# Quinone reductase (chrR), Escherichia coli

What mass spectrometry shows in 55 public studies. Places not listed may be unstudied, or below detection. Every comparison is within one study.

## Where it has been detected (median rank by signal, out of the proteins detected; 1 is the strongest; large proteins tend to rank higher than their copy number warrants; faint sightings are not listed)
* cultured cells (Escherichia coli with Escherichia phage hildybeyeler)	rank 460 of 2400 (1 study)
* biofilm	rank 500 of 2100 (2 studies, 280 to 720)
* cultured cells (Escherichia coli with Eggerthella lenta)	rank 530 of 1300 (1 study)
* cultured cells	rank 700 of 1900 (47 studies, middle half 560 to 890)
* adhered cells	rank 540 of 1000 (1 study)
* cultured cells (Escherichia coli with Escherichia virus T7)	rank 1700 of 2700 (1 study)

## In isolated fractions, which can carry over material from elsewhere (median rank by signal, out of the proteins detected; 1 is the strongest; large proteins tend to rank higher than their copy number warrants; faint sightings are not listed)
* cultured cells, insoluble fraction	rank 370 of 2100 (1 study)
* cultured cells, soluble fraction	rank 450 of 2100 (1 study)
* culture medium (Escherichia phage lambda with Escherichia coli)	rank 440 of 1500 (1 study)

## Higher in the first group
* periplasmic hGH production (DsbA signal peptide) vs empty vector [Escherichia coli W3110 Δrha cells carrying a rhamnose-inducible expression vector, grown in LB]: 2x (n=3)
* early stationary phase vs exponential phase [Escherichia coli K-12 DH5α cells grown in M9LB medium]: 1.5x (n=3)
* nitroxoline-resistant mutant M1 vs wild type [Escherichia coli ATCC 25922 grown to early stationary phase in Mueller-Hinton broth]: 2.5x (n=4)
* 5x rnpA49 amplification vs rnpA49 parent, both at 30 C [Escherichia coli K-12 MG1655 cultures]: 4x (n=2)
* 5x rnpA49 amplification vs rnpA49 parent, both at 40 C [Escherichia coli K-12 MG1655 cultures]: 3.9x (n=2)

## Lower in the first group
* pta mutant vs wild type [Escherichia coli cells]: 2.1x (n=3)
* 90 min outgrowth vs stationary phase (0 min) [Escherichia coli K-12 cells growing in LB]: 4.8x (n=2)
* hfq deletion vs wild type [Escherichia coli K-12 MG1655 cells grown in Gutnick minimal medium and nitrogen-starved for 24 h]: 2x (n=3)
* nitroxoline-resistant mutant M10 vs wild type [Escherichia coli ATCC 25922 grown to early stationary phase in Mueller-Hinton broth]: 1.5x (n=4)
* tusA deletion vs wild type [Escherichia coli BW25113 cells grown anaerobically in LB with nitrate]: 1.8x (n=3)
* mnmA deletion vs wild type [Escherichia coli BW25113 cells grown anaerobically in LB with nitrate]: 2x (n=3)
* corramycin (0.125x MIC) vs DMSO [Escherichia coli ATCC 25922 cells grown in LB to early stationary phase]: 2.1x (n=4)